== Cortactin proximity proteome in PP2-treated human MDA-MB-231 SRC Y530F cells ==

MDA-MB-231 breast cancer cells with constitutively active SRC (Y530F) expressed doxycycline-induced APEX2 fused to cortactin, or APEX2 alone as a control, and were treated with PP2, an inhibitor of Src-family kinases that are needed for invadopodia to form. Proteins near the APEX2 enzyme were tagged with biotin-phenol during a one-minute peroxide pulse, pulled down with streptavidin and quantified by label-free mass spectrometry. The comparison shows which proteins are still preferentially labelled near cortactin when Src signalling is blocked.

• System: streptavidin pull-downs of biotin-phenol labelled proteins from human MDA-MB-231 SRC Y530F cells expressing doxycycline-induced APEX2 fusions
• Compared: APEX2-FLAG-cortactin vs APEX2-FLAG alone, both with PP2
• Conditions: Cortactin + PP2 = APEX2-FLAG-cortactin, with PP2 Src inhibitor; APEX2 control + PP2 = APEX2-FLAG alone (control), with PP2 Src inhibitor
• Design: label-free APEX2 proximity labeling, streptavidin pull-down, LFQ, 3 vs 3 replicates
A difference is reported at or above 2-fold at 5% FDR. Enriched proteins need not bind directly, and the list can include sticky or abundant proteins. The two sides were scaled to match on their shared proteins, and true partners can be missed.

Of 588 proteins compared, 9 were enriched.

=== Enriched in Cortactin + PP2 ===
Gene name	Protein name	Factor	Replicates agreeing
CTTN	Src substrate cortactin	10x	3/3
PDLIM5	PDZ and LIM domain protein 5	2.4x	3/3
ZYX	Zyxin	2.2x	3/3
IFIT3	Interferon-induced protein with tetratricopeptide repeats 3	2.2x	3/3
AP2A2/AP2A1	AP-2 complex subunit alpha-2	2.1x	2/2
LCP1	Plastin-2	2x	3/3

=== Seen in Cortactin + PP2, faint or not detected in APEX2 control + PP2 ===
Symbol	Name	Replicates detected
PSMC6	26S proteasome regulatory subunit 10B	3/3
BOLA2	BolA-like protein 2	3/3
RTN4	Reticulon-4	3/3

Cortactin remains strongly enriched, together with the adhesion and actin-associated proteins zyxin, PDLIM5 and plastin-2, and the endocytic adaptor subunit AP-2 alpha. Several proteins, including a proteasome subunit and reticulon-4, are detected only with the cortactin fusion; such calls can rest on weak signal and should be read with caution. Values reflect labelling relative to free APEX2, not cellular abundance.